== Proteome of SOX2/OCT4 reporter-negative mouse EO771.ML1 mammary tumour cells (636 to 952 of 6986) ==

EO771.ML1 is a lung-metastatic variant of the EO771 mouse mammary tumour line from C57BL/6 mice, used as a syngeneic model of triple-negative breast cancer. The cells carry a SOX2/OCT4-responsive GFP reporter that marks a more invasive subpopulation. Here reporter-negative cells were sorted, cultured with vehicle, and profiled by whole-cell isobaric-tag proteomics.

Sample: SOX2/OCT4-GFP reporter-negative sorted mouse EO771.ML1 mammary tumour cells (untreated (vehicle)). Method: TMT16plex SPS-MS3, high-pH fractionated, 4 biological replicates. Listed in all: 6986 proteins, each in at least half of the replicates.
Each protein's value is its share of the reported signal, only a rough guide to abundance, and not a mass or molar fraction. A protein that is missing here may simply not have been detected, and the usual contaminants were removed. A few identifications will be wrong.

636. Laminin B1 subunit 1 (Lamb1) [0.034%]
637. V-type proton ATPase subunit H (Atp6v1h) [0.034%]
638. Heterogeneous nuclear ribonucleoprotein D0 (Hnrnpd) [0.034%]
639. Mitochondrial proton/calcium exchanger protein (Letm1) [0.034%]
640. TP53-binding protein 1 (Tp53bp1) [0.034%]
641. Plastin-3 (Pls3) [0.034%]
642. Nardilysin (Nrdc) [0.034%]
643. Neuropilin-2 (Nrp2) [0.033%]
644. EH domain-binding protein 1-like protein 1 (Ehbp1l1) [0.033%]
645. RNA helicase (Ddx39) [0.033%]
646. Transmembrane protein 214 (Tmem214) [0.033%]
647. GTP-binding nuclear protein Ran (Ran) [0.033%]
648. DNA mismatch repair protein (Msh2) [0.033%]
649. Bcl-2-associated transcription factor 1 (Bclaf1) [0.033%]
650. AT-rich interactive domain-containing protein 1A (Arid1a) [0.033%]
651. Pgm2 protein (Pgm2) [0.033%]
652. Mitochondrial import receptor subunit TOM40 homolog (Tomm40) [0.033%]
653. Phosphoribosylformylglycinamidine synthase (Pfas) [0.033%]
654. Brain-specific angiogenesis inhibitor 1-associated protein 2 (Baiap2) [0.033%]
655. Poly(U)-binding-splicing factor PUF60 (Puf60) [0.033%]
656. Cohesin subunit SA-2 (Stag2) [0.033%]
657. Zinc finger protein ZPR1 (Zfp259) [0.033%]
658. RAN binding protein 3, isoform CRA_i (Ranbp3) [0.033%]
659. Translationally-controlled tumor protein (Tpt1) [0.033%]
660. Teneurin-4 (Tenm4) [0.033%]
661. SH3 domain-containing protein (Eps8) [0.033%]
662. Eukaryotic translation initiation factor 3 subunit L (Eif3l) [0.033%]
663. YLP motif-containing protein 1 (Ylpm1) [0.033%]
664. SAPS domain family, member 3, isoform CRA_c (Ppp6r3) [0.033%]
665. Eukaryotic initiation factor 4A-III (Eif4a3) [0.033%]
666. Luc7-like protein 3 (Luc7l3) [0.033%]
667. Protein diaphanous homolog 1 (Diap1) [0.033%]
668. Adenine phosphoribosyltransferase (Aprt) [0.033%]
669. Malate dehydrogenase, cytoplasmic (Mdh1) [0.033%]
670. Zinc finger ZZ-type and EF-hand domain-containing protein 1 (Zzef1) [0.033%]
671. Importin-7 (Ipo7) [0.033%]
672. Argininosuccinate synthase (Ass1) [0.033%]
673. Protein scribble homolog (Scrib) [0.033%]
674. WASH complex subunit 5 (Washc5) [0.033%]
675. Septin-7 (Septin7) [0.033%]
676. ATP-dependent 6-phosphofructokinase, liver type (Pfkl) [0.033%]
677. Proteasome activator complex subunit 4 (Psme4) [0.033%]
678. Serine/threonine-protein kinase mTOR (Mtor) [0.033%]
679. DEAD (Asp-Glu-Ala-Asp) box polypeptide 23 (Ddx23) [0.033%]
680. Catenin delta-1 (Ctnnd1) [0.033%]
681. Uridine monophosphate synthetase (Umps) [0.033%]
682. Peptidyl-prolyl cis-trans isomerase FKBP5 (Fkbp5) [0.033%]
683. Protein PRRC2B (Prrc2b) [0.032%]
684. ATP-dependent RNA helicase DDX19A (Ddx19a) [0.032%]
685. Importin subunit alpha (Kpna2) [0.032%]
686. Dolichyl-diphosphooligosaccharide--protein glycosyltransferase subunit 1 (Rpn1) [0.032%]
687. Dedicator of cytokinesis protein 7 (Dock7) [0.032%]
688. Proteasome subunit alpha type-5 (Psma5) [0.032%]
689. MKI67 FHA domain-interacting nucleolar phosphoprotein (Nifk) [0.032%]
690. Uveal autoantigen with coiled-coil domains and ankyrin repeats (Uaca) [0.032%]
691. Serine/threonine-protein phosphatase 1 regulatory subunit 10 (Ppp1r10) [0.032%]
692. Citrate synthase, mitochondrial (Cs) [0.032%]
693. DnaJ homolog subfamily A member 1 (Dnaja1) [0.032%]
694. V-type proton ATPase catalytic subunit A (Atp6v1a) [0.032%]
695. RAB18, member RAS oncogene family, isoform CRA_a (Rab18) [0.032%]
696. Taxilin alpha, isoform CRA_a (Txlna) [0.032%]
697. Peroxiredoxin-6 (Prdx6) [0.032%]
698. Ankyrin-3 (Ank3) [0.032%]
699. Protein Niban 2 (Niban2) [0.032%]
700. Zinc finger, MYND-type-containing 8 (Zmynd8) [0.032%]
701. Thimet oligopeptidase (Thop1) [0.032%]
702. Aminoacyl tRNA synthase complex-interacting multifunctional protein 1 (Aimp1) [0.032%]
703. Lactadherin (Mfge8) [0.032%]
704. CLIP-associating protein 1 (Clasp1) [0.032%]
705. RNA polymerase II-associated protein 3 (Rpap3) [0.032%]
706. Pyruvate carboxylase (Pcx) [0.032%]
707. Mitogen-activated protein kinase (Mapk1) [0.032%]
708. Protein disulfide-isomerase A6 (Pdia6) [0.032%]
709. Platelet-activating factor acetylhydrolase IB subunit alpha (Pafah1b1) [0.032%]
710. ATP-dependent RNA helicase DDX42 (Ddx42) [0.032%]
711. U3 small nucleolar RNA-associated protein 14 homolog A (Utp14a) [0.032%]
712. Zinc finger CCCH domain-containing protein 11A (Zc3h11a) [0.032%]
713. Dynamin-2 (Dnm2) [0.032%]
714. Transgelin-2 (Tagln2) [0.032%]
715. m7GpppX diphosphatase (Dcps) [0.032%]
716. 2-oxoglutarate dehydrogenase complex component E1 (Ogdh) [0.032%]
717. Rabankyrin-5 (Ankfy1) [0.032%]
718. Mixed lineage kinase domain-like protein (Mlkl) [0.032%]
719. FERM domain-containing protein (Ezr) [0.032%]
720. Ras-related protein Rab-7a (Rab7) [0.032%]
721. RAB10, member RAS oncogene family (Rab10) [0.031%]
722. Pleckstrin homology domain containing, family C (With FERM domain) member 1 (Fermt2) [0.031%]
723. CD2-associated protein (Cd2ap) [0.031%]
724. NADH-ubiquinone oxidoreductase 75 kDa subunit, mitochondrial (Ndufs1) [0.031%]
725. Serine/threonine-protein kinase MRCK beta (Cdc42bpb) [0.031%]
726. Centrosomal protein of 55 kDa (Cep55) [0.031%]
727. EH-domain containing 4 (Ehd4) [0.031%]
728. General transcription factor IIF subunit 2 (Gtf2f2) [0.031%]
729. X-prolyl aminopeptidase (Aminopeptidase P) 1, soluble, isoform CRA_b (Xpnpep1) [0.031%]
730. DEAD (Asp-Glu-Ala-Asp) box polypeptide 17, isoform CRA_a (Ddx17) [0.031%]
731. Ras-related protein Rab-5C (Rab5c) [0.031%]
732. NFX1-type zinc finger-containing protein 1 (Znfx1) [0.031%]
733. Rab GTPase-binding effector protein 1 (Rabep1) [0.031%]
734. Ribosomal protein S23 (Rps23) [0.031%]
735. Splicing factor U2AF 65 kDa subunit (U2af2) [0.031%]
736. Elongation factor-like GTPase 1 (Efl1) [0.031%]
737. Luciferin 4-monooxygenase (Q3U139) [0.031%]
738. Serine/threonine-protein kinase 10 (Stk10) [0.031%]
739. Heterogeneous nuclear ribonucleoprotein U-like protein 2 (Hnrnpul2) [0.031%]
740. Large ribosomal subunit protein eL6 (Rpl6) [0.031%]
741. SWI/SNF complex subunit SMARCC2 (Smarcc2) [0.031%]
742. SAFB-like transcription modulator (Sltm) [0.031%]
743. Cyclin-G-associated kinase (Gak) [0.031%]
744. Plexin-B2 (Plxnb2) [0.031%]
745. Proteasome activator complex subunit 1 (Psme1) [0.031%]
746. Hydroxymethylglutaryl-CoA synthase, cytoplasmic (Hmgcs1) [0.031%]
747. Proteasome (Prosome, macropain) 26S subunit, ATPase, 4 (Psmc4) [0.031%]
748. DEAH (Asp-Glu-Ala-His) box polypeptide 38 (Dhx38) [0.031%]
749. Caveolae-associated protein 1 (Cavin1) [0.031%]
750. Nucleosome assembly protein 1-like 1 (Nap1l1) [0.031%]
751. Disabled homolog 2 (Dab2) [0.031%]
752. Interferon regulatory factor 2-binding protein 2 (Irf2bp2) [0.031%]
753. Nck-associated protein 1 (Nckap1) [0.031%]
754. Splicing factor 1 (Sf1) [0.031%]
755. Mitogen activated protein kinase kinase 1 (Map2k1) [0.031%]
756. Myelin expression factor 2 (Myef2) [0.031%]
757. Golgi apparatus protein 1 (Glg1) [0.031%]
758. Heterogeneous nuclear ribonucleoprotein L-like (Hnrnpll) [0.031%]
759. Caspase-3 (Casp3) [0.03%]
760. Condensin complex subunit 2 (Ncaph) [0.03%]
761. Uncharacterized protein (Sdcbp) [0.03%]
762. Vesicle-fusing ATPase (Nsf) [0.03%]
763. Cell growth-regulating nucleolar protein (Lyar) [0.03%]
764. Nuclear factor NF-kappa-B p105 subunit (Nfkb1) [0.03%]
765. ATP-dependent RNA helicase DHX30 (Dhx30) [0.03%]
766. F-actin-capping protein subunit beta (Capzb) [0.03%]
767. Ubiquitin carboxyl-terminal hydrolase 8 (Usp8) [0.03%]
768. SWI/SNF-related matrix-associated actin-dependent regulator of chromatin subfamily A containing DEAD/H box 1 (Smarcad1) [0.03%]
769. Uncharacterized protein (Rbpj) [0.03%]
770. Adenylosuccinate synthetase isozyme 2 (Adss) [0.03%]
771. E3 ubiquitin-protein ligase UBR5 (Ubr5) [0.03%]
772. Small ribosomal subunit protein uS7 (Rps5) [0.03%]
773. Zinc finger CCCH-type antiviral protein 1 (Zc3hav1) [0.03%]
774. Glucosidase 2 subunit beta (Prkcsh) [0.03%]
775. Signal recognition particle receptor subunit alpha (Srpra) [0.03%]
776. Alpha-mannosidase 2 (Man2a1) [0.03%]
777. Nucleolar protein 8 (Nol8) [0.03%]
778. Probable ATP-dependent RNA helicase DDX20 (Ddx20) [0.03%]
779. Chloride intracellular channel protein (Clic1) [0.03%]
780. Methionine adenosyltransferase 2 subunit beta (Mat2b) [0.03%]
781. Perilipin-3 (Plin3) [0.03%]
782. Prosaposin (Psap) [0.03%]
783. Scaffold protein ILK (Ilk) [0.03%]
784. Obg-like ATPase 1 (Ola1) [0.03%]
785. Isoleucine--tRNA ligase, mitochondrial (Iars2) [0.03%]
786. Peptidyl-prolyl cis-trans isomerase B (Ppib) [0.03%]
787. Ankyrin repeat and KH domain-containing 1 (Ankhd1) [0.03%]
788. Bleomycin hydrolase (Blmh) [0.03%]
789. Molybdopterin molybdenumtransferase (Gphn) [0.03%]
790. Peptidyl-prolyl cis-trans isomerase FKBP10 (Fkbp10) [0.03%]
791. Zinc finger RNA binding protein (Zfr) [0.03%]
792. B-cell receptor-associated protein 31 (Bcap31) [0.03%]
793. Serine--tRNA ligase, cytoplasmic (Sars) [0.03%]
794. DNA replication licensing factor MCM4 (Mcm4) [0.03%]
795. Prohibitin 1 (Phb1) [0.03%]
796. Heat shock 70 kDa protein 14 (Hspa14) [0.03%]
797. Ubiquitin carboxyl-terminal hydrolase 24 (Usp24) [0.029%]
798. Apoptosis-inducing factor 1, mitochondrial (Aifm1) [0.029%]
799. Large ribosomal subunit protein eL36 (Rpl36) [0.029%]
800. Pleckstrin homology-like domain family B member 1 (Phldb1) [0.029%]
801. Importin-9 (Ipo9) [0.029%]
802. MCG23000, isoform CRA_b (Rps18) [0.029%]
803. Chromodomain-helicase-DNA-binding protein 8 (Chd8) [0.029%]
804. Uncharacterized protein (Capg) [0.029%]
805. MAGE family member A13 (Magea13) [0.029%]
806. FMR1-interacting protein NUFIP2 (Nufip2) [0.029%]
807. High mobility group protein HMG-I/HMG-Y (Hmga1) [0.029%]
808. Mitochondrial 10-formyltetrahydrofolate dehydrogenase (Aldh1l2) [0.029%]
809. Unconventional myosin-Ic (Myo1c) [0.029%]
810. V-type proton ATPase subunit C 1 (Atp6v1c1) [0.029%]
811. Brefeldin A-inhibited guanine nucleotide-exchange protein 1 (Arfgef1) [0.029%]
812. tRNA (32-2'-O)-methyltransferase regulator THADA (Thada) [0.029%]
813. MFS domain-containing protein (Slc16a3) [0.029%]
814. RNA polymerase II subunit A C-terminal domain phosphatase (Ctdp1) [0.029%]
815. Glutamine--tRNA ligase (Qars1) [0.029%]
816. SEC23-interacting protein (Sec23ip) [0.029%]
817. Probable 28S rRNA (cytosine-C(5))-methyltransferase (Nop2) [0.029%]
818. Probable RNA-binding protein 19 (Rbm19) [0.029%]
819. Processing of precursor 1, ribonuclease P/MRP family, (S. cerevisiae) (Pop1) [0.029%]
820. Protein CDV3 (Cdv3) [0.029%]
821. Pericentrin (Pcnt) [0.029%]
822. Cyclin-dependent kinase 1 (Cdk1) [0.029%]
823. Thioredoxin reductase 1, cytoplasmic (Txnrd1) [0.029%]
824. Non-specific serine/threonine protein kinase (Pak1) [0.029%]
825. Cell division cycle 5-like protein (Cdc5l) [0.029%]
826. Inactive tyrosine-protein kinase PEAK1 (Peak1) [0.029%]
827. Cyclin-dependent kinase 11B (Cdk11b) [0.029%]
828. Acetoacetyl-CoA synthetase (Aacs) [0.029%]
829. Protein strawberry notch homolog 1 (Sbno1) [0.029%]
830. Nucleolar complex protein 2 homolog (Noc2l) [0.029%]
831. Elongation factor G, mitochondrial (Gfm1) [0.029%]
832. Lysosomal membrane glycoprotein 1, isoform CRA_c (Lamp1) [0.029%]
833. Centromere-associated protein E (Cenpe) [0.029%]
834. Bromodomain-containing protein 4 (Brd4) [0.029%]
835. Very long-chain specific acyl-CoA dehydrogenase, mitochondrial (Acadvl) [0.029%]
836. Centromere/kinetochore protein zw10 homolog (Zw10) [0.029%]
837. U4/U6.U5 tri-snRNP-associated protein 1 (Sart1) [0.029%]
838. RNA polymerase-associated protein RTF1 homolog (Rtf1) [0.029%]
839. E3 ubiquitin-protein ligase listerin (Ltn1) [0.029%]
840. DNA ligase (Lig1) [0.029%]
841. Dolichyl-diphosphooligosaccharide--protein glycosyltransferase subunit 2 (Rpn2) [0.029%]
842. RNA helicase aquarius (Aqr) [0.029%]
843. Interleukin enhancer-binding factor 3 (Ilf3) [0.029%]
844. WD repeat-containing protein 75 (Wdr75) [0.028%]
845. THO complex subunit 1 (Thoc1) [0.028%]
846. Uncharacterized protein (Ddx41) [0.028%]
847. Cytosolic non-specific dipeptidase (Cndp2) [0.028%]
848. Girdin (Ccdc88a) [0.028%]
849. CCA tRNA nucleotidyltransferase 1, mitochondrial (Trnt1) [0.028%]
850. MKIAA1252 protein (Sgpl1) [0.028%]
851. Transcription factor BTF3 (Btf3) [0.028%]
852. Eukaryotic translation initiation factor 3 subunit G (Eif3g) [0.028%]
853. Thioredoxin-like protein 1 (Txnl1) [0.028%]
854. Ubiquitin carboxyl-terminal hydrolase 4 (Usp4) [0.028%]
855. Actin-related protein 2/3 complex subunit (Arpc1b) [0.028%]
856. CCR4-NOT transcription complex subunit 10 (Cnot10) [0.028%]
857. Mitochondrial adenyl nucleotide antiporter SLC25A24 (Slc25a24) [0.028%]
858. Heterogeneous nuclear ribonucleoprotein U-like protein 1 (Hnrnpul1) [0.028%]
859. Golgi-specific brefeldin A-resistance guanine nucleotide exchange factor 1 (Gbf1) [0.028%]
860. Spliceosome RNA helicase Ddx39b (Ddx39b) [0.028%]
861. Transducin beta-like protein 3 (Tbl3) [0.028%]
862. Protein MON2 homolog (Mon2) [0.028%]
863. TBC1 domain family, member 15 (Tbc1d15) [0.028%]
864. Annexin A4 (Anxa4) [0.028%]
865. Basigin (Bsg) [0.028%]
866. Band 4.1-like protein 1 (Epb4.1l1) [0.028%]
867. Elongator complex protein 1 (Elp1) [0.028%]
868. Microtubule-associated protein 1A (Map1a) [0.028%]
869. Rab3 GTPase-activating protein catalytic subunit (Rab3gap1) [0.028%]
870. 26S proteasome non-ATPase regulatory subunit 12 (Psmd12) [0.028%]
871. Wars protein (Wars) [0.028%]
872. Nuclear pore complex protein Nup50 (Nup50) [0.028%]
873. Zinc finger MYM-type protein 2 (Zmym2) [0.028%]
874. Tyrosine-protein phosphatase non-receptor type (Ptpn1) [0.028%]
875. LIM domain and actin-binding protein 1 (Lima1) [0.028%]
876. Aminopeptidase N (Anpep) [0.028%]
877. Nuclear RNA export factor 1 (Nxf1) [0.028%]
878. Ubiquitin-protein ligase E3A (Ube3a) [0.028%]
879. Dynein light chain 1, cytoplasmic (Dynll1) [0.028%]
880. Coatomer subunit delta (Arcn1) [0.028%]
881. Acylglycerol kinase, mitochondrial (Agk) [0.028%]
882. Serine/threonine-protein kinase PAK 2 (Pak2) [0.028%]
883. Tr-type G domain-containing protein (Eif2s3x) [0.028%]
884. DNA-directed RNA polymerase II subunit RPB2 (Polr2b) [0.028%]
885. p21-activated protein kinase-interacting protein 1 (Pak1ip1) [0.028%]
886. Prolyl 4-hydroxylase subunit alpha-1 (P4ha1) [0.028%]
887. Probable ATP-dependent RNA helicase DDX10 (Ddx10) [0.028%]
888. Uncharacterized protein (Tcea1) [0.028%]
889. Microtubule-associated protein RP/EB family member 1 (Mapre1) [0.028%]
890. Small ribosomal subunit protein uS4 (Rps9) [0.028%]
891. Rho-associated protein kinase 1 (Rock1) [0.028%]
892. Zinc phosphodiesterase ELAC protein 2 (Elac2) [0.028%]
893. Fe2OG dioxygenase domain-containing protein (Q3UE11) [0.028%]
894. Electron transfer flavoprotein subunit alpha, mitochondrial (Etfa) [0.028%]
895. Uncharacterized protein (Slc25a4) [0.028%]
896. Endoplasmic reticulum aminopeptidase 1 (Erap1) [0.028%]
897. U2 snRNP-associated SURP motif-containing protein (U2surp) [0.028%]
898. Dynamin-like GTPase OPA1, mitochondrial (Opa1) [0.028%]
899. Probable JmjC domain-containing histone demethylation protein 2C (Jmjd1c) [0.028%]
900. Pard3 protein (Pard3) [0.028%]
901. Melanoma inhibitory activity protein 2 (Mia2) [0.028%]
902. AAA domain-containing protein (Afg3l2) [0.028%]
903. E3 UFM1-protein ligase 1 (Ufl1) [0.028%]
904. Uncharacterized protein (Ilf2) [0.028%]
905. Calponin (Cnn2) [0.028%]
906. Histone acetyltransferase p300 (Ep300) [0.028%]
907. Leucine zipper protein 1 (Luzp1) [0.028%]
908. Cytoplasmic dynein 1 light intermediate chain 1 (Dync1li1) [0.027%]
909. Dynactin 2 (Dctn2) [0.027%]
910. Ataxin-2-like protein (Atxn2l) [0.027%]
911. Transcriptional repressor p66 alpha (Gatad2a) [0.027%]
912. Protein bicaudal D homolog 2 (Bicd2) [0.027%]
913. Uncharacterized protein (Rpl12) [0.027%]
914. Ornithine aminotransferase, mitochondrial (Oat) [0.027%]
915. Long-chain-specific acyl-CoA dehydrogenase, mitochondrial (Acadl) [0.027%]
916. Liprin-beta-1 (Ppfibp1) [0.027%]
917. Proteasome subunit alpha type (Psma7) [0.027%]
918. Rho GTPase activating protein 5 (Arhgap5) [0.027%]
919. 26S proteasome non-ATPase regulatory subunit 13 (Psmd13) [0.027%]
920. Dihydrolipoyl dehydrogenase, mitochondrial (Dld) [0.027%]
921. Amidophosphoribosyltransferase (Ppat) [0.027%]
922. Antiviral innate immune response effector IFIT1 (Ifit1) [0.027%]
923. Pescadillo homolog (Pes1) [0.027%]
924. N-alpha-acetyltransferase 35, NatC auxiliary subunit (Naa35) [0.027%]
925. Acyl-CoA synthetase long-chain family member 5, isoform CRA_b (Acsl5) [0.027%]
926. Chromodomain-helicase-DNA-binding protein 1 (Chd1) [0.027%]
927. SAP domain-containing ribonucleoprotein (Sarnp) [0.027%]
928. Superkiller complex protein 3 (Skic3) [0.027%]
929. Eukaryotic translation initiation factor 3 subunit J-B (Eif3j2) [0.027%]
930. Sec1 family domain-containing protein 1 (Scfd1) [0.027%]
931. Dual specificity protein phosphatase (Dusp9) [0.027%]
932. Serine/threonine-protein phosphatase 4 regulatory subunit 3B (Ppp4r3b) [0.027%]
933. eIF5-mimic protein 1 (Bzw2) [0.027%]
934. Hmmr protein (Hmmr) [0.027%]
935. Isocitrate dehydrogenase (Idh3a) [0.027%]
936. Intermembrane lipid transfer protein VPS13A (Vps13a) [0.027%]
937. Pumilio homolog 3 (D19Bwg1357e) [0.027%]
938. Uncharacterized protein (Cpsf3) [0.027%]
939. U1 small nuclear ribonucleoprotein A (Snrpa) [0.027%]
940. Dipeptidyl peptidase 3 (Dpp3) [0.027%]
941. Protein kinase C and casein kinase substrate in neurons protein 2 (Pacsin2) [0.027%]
942. Striatin (Strn) [0.027%]
943. Unconventional myosin-Ie (Myo1e) [0.027%]
944. DNA polymerase alpha catalytic subunit (Pola1) [0.027%]
945. Protein argonaute-2 (Ago2) [0.027%]
946. Peroxiredoxin-5, mitochondrial (Prdx5) [0.027%]
947. Histone-binding protein RBBP4 (Rbbp4) [0.027%]
948. Kinesin light chain 1 (Klc1) [0.027%]
949. Ras GTPase-activating protein 2 (Rasa2) [0.027%]
950. Uncharacterized protein (Zyx) [0.027%]
951. Eukaryotic translation initiation factor 3 subunit H (Eif3h) [0.026%]
952. Complex I assembly factor ACAD9, mitochondrial (Acad9) [0.026%]